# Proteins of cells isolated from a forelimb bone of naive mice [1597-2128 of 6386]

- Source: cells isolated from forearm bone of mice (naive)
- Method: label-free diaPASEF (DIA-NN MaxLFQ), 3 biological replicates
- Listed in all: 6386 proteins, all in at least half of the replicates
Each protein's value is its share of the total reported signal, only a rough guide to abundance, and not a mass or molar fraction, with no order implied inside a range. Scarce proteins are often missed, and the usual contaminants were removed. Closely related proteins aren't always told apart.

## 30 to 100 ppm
Abce1; Abcf1; Acad9; Acan; Acot7; Acsl5; Acss1; Acss3; Add3; Adgre1; Adgrg3; Adsl; Aimp1; Akap12; Akr1e2; Aldh3a1; Aldh6a1; Alox5; Amigo1; Ano3; Anxa10; Anxa4; Ap1m1.
Ap2a1; Ap2a2; Ap2s1; Apbb1ip; Apmap; Apoe; Apoh; Apoo; Arcn1; Arfgap1; Arfgap2; Arhgap17; Arhgap4; Arpc5l; Asic1; Atg3; Atp1a2; Atp5mg; Atp6ap1; Atp6v1d; Atp6v1f; Atxn10; AW551984.
B2m; B4galt1; Bak1; Bcap31; Bles03; Bri3bp; Brix1; Bud31; Cab39; Cab39l; Cand1; Capns1; Casp1; Casp6; Casp7; Cast; Cbl; Cbx5; Ccar1; Ccar2; Ccdc124; Ccdc30; Cd2bp2.
Cd34; Cd36; Cd63; Cdc37; Cdca8; Cenph; Cep63; Ces2g; Cfb; Cfdp1; Chchd3; Chd4; Chdh; Cherp; Chrac1; Cisd1; Ckmt2; Clec12a; Clip1; Cnot1; Cog2; Col2a1; Col6a3.
Commd3; Copb1; Cope; Copg2; Cops6; Copz1; Coro1c; Cox6a1; Cpne2; Cpq; Cracr2b; Csnk2a1; Ctbp1; Ctsc; Cttn; Cuta; Cwc15; Cyfip2; Cyth4; Czib; Dck; Dctn1; Ddi2.
Ddx46; Def6; Dennd5a; Dhrs1; Dhrs11; Dhrs4; Dkc1; Dmtn; Dnajb11; Dnajb4; Dnase2; Dnpep; Dnttip2; Dock2; Dpep1; Dpysl3; Dr1; Drap1; Drg1; Dynll2; Ech1; Edf1; Eef1a2.
Efcc1; Ehd4; Eif1ax; Eif2s2; Eif3m; Eif4a2; Eif6; Eml2; Epb41l2; Epb42; Erap1; Erbin; Ermp1; Esd; Etf1; Evl; F10; Fadd; Fam162a; Fam3c; Fam50a; Fanci; Far1.
Fbl; Fbll1; Fbxw2; Fcgr2; Fcn2; Fes; Fgd3; Fgg; Fkbp1a; Flnb; Flot2; Fpr2; Frmpd3; FRRS1; Fv4; Gabarapl2; Galk1; Galns; Gbe1; Gbp7; Gclc; Gcn1; Gdi1.
Ggh; Gigyf1; Gigyf2; Git2; Glb1; Glg1; Gls; Gltp; Glyr1; Gmpr2; Gna13; Gnai3; Gnas; Gnb1; Gnb2; Gng2; Gorasp2; Gp1ba; Gp1bb; Gpc1; Gps1; Grhpr; Grn.
Grpel1; Gstm5; Gtf2f2; Gtpbp1; H2-K1; Hcfc1; Hdac1; Hdac7; Herc2; Hgf; Hip1r; Hmgcl; Hmgn5; Hnrnpul1; Hsd17b11; Hsd17b4; Hypk; Iars2; Ifi47; Ift56; Igkc; Igkv6-17; Ik.
Ilf2; Ilkap; Irak1; Irf2bp2; Isg20; Isoc1; Itih1; Itprip; Ivd; Jpt2; Kif15; Kif21b; Kif2a; Kif3b; Klhl40; Lama1; Lamtor3; Lars1; Ldb3; Lin7c; Lipa; Lnpep; Loxhd1.
Lrch4; Lrrc7; Lrrk2; Ltb4r; Luc7l3; Man2b2; Map2k1; Map4; Map6; Mapre2; Mars1; Mbd2; Me2; Metap2; Mgat2; Mien1; Mier1; Mob3a; Mri1; Mrpl12; Msh2; Mtap; Mtarc2.
Mtdh; Myl4; Myl9; Myo18a; Naa15; Naaa; Nadk; Napg; Ncapd2; Ncapg; Ncbp2; Ndufa2; Ndufa5; Ndufb11; Ndufb5; Ndufb8; Ndufs5; Ndufs7; Ndufv3; Nedd4; Nedd8; Neurog2; Nfu1.
Nhsl2; Nif3l1; Nkrf; Nol7; Nop16; Nop56; Npl; Nptn; Nqo2; Nr2e3; Nrdc; Nsg1; Nsun2; Nt5c2; Nucks1; Nudt5; Nup153; Nup155; Nup214; Nup62; Oas3; Obscn; Ogt.
Omd; Opa1; Orm1; Otc; Parg; Pask; Pbdc1; Pbk; Pbrm1; Pcbd2; Pccb; Pclo; Pdcd4; Pdcd5; Pde2a; Pde6d; Pdhx; Pef1; Pfkp; Pgm5; Pgp; Phf20l1; Pik3r1.
Pilra; Pin1; Pkn1; Plaur; Plbd2; Plek; Plekho2; Plp2; Polr2a; Polr2c; Polr2d; Polr3b; Postn; Ppfia3; Ppie; Ppig; Ppih; Ppm1a; Ppme1; Ppox; Ppp1cb; Ppp1r18; Ppp3ca.
Ppp6r2; Ppp6r3; Pqbp1; Prg2; Prim1; Prkar1a; Prpf6; Prps2; Prrc2c; Psmd12; Psmd5; Pstpip2; Ptgr2; Ptk2b; Ptpre; Ptprj; Ptrh2; Pygb; Pyhin1; Q8WUR0 (Protein C19orf12 homolog); Qars1; Qki; Rab2a.
Rab3gap1; Rab5b; Rab9a; Rabl2; Rad54b; Ranbp3; Rap1b; Rars1; Rasgrp2; Rbm42; Rbx1; Rcsd1; Reep5; Rgs19; Rnaseh2a; Rnps1; Rp2; Rpe; Rpl18a; Rpl34; Rpl36; Rtn4; Sar1b.
Sart3; Sbds; Scaf1; Scamp2; Scarb2; Sdhc; Sec22b; Sec23b; Sec61g; Selenoh; Septin11; Septin2; Septin8; Serinc3; Serpina1b/Serpina1c/Serpina1d/…; Serpina1c; Serpina3m; Serpind1; Sf3b5; Sgta; Sh3gl1; Sidt2; Slbp.
Slc16a3; Slc25a13; Slc25a24; Slc29a1; Smarcc2; Smu1; Snrnp40; Snrpb2; Snrpf; Snw1; Snx12; Son; Sort1; Spag9; Spcs3; Specc1; Spg7; Spout1; Spr; Srp54; Srp68; Stat5a/Stat5b; Stk10.
Stk4; Stx4; Stx7; Stxbp2; Suclg2; Sumo1; Supt5h; Swap70; Syap1; Syne3; Taf9; Tbca; Tcf3; Tcirg1; Tcn2; Ten1; Tfam; Tgm2; Thumpd1; Tial1; Timm50; Timm8a1; Timm9.
Tlk2; Tmed7; Tmem30a; Tmsb4x; Tnfaip8; Tomm20; Top2b; Tpp1; Trir; Trnt1; Ttll12; Tubb2b; Tut4; Twf1; Txnip; Txnrd1; Tyms; Ube2a; Ube2k; Ube2o; Ubl4a; Ubr4; Uchl5.
Ufd1; Ufm1; Ugdh; Upf1; Uso1; Usp7; Usp9x; Vav1; Vps26a; Vps29; Vta1; Vwa5a; Vwa8; Wars1; Wdr18; Wdr77; Wnk1; Xab2; Xdh; Xpo7; Ybx3; Yme1l1; Zc3h15.
Zc3h4; Zranb1; Zranb2.